**U3 small nucleolar ribonucleoprotein protein imp4 (imp4), Schizosaccharomyces pombe**

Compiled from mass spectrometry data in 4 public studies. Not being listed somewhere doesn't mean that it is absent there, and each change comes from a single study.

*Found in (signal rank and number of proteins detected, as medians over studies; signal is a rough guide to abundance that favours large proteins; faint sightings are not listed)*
• cultured cells; #1000 of 3000 (2 studies, 780 to 1200)

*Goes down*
• thiamine (4 h, slp1 repression) vs 0 h, in fission yeast p41-nmt1:slp1 cells grown in EMM: 1.9× (n=4)
• thiamine (5 h, slp1 repression) vs 0 h, in fission yeast p41-nmt1:slp1 cells grown in EMM: 2.2× (n=4)
• thiamine (6 h, slp1 repression) vs 0 h, in fission yeast p41-nmt1:slp1 cells grown in EMM: 2.8× (n=4)
• phosphate-free medium for 4 h vs before starvation, in Schizosaccharomyces pombe whole-cell lysates: 1.5×
• phosphate-free medium for 8 h vs before starvation, in Schizosaccharomyces pombe whole-cell lysates: 1.8×
• phosphate-free medium for 12 h vs before starvation, in Schizosaccharomyces pombe whole-cell lysates: 1.8×
• phosphate-free medium for 24 h vs before starvation, in Schizosaccharomyces pombe whole-cell lysates: 1.9×
• phosphate starvation for 12 h vs phosphate-replete medium, in culture medium of Schizosaccharomyces pombe cells grown in defined synthetic medium for 12 h: 2.2× (n=3)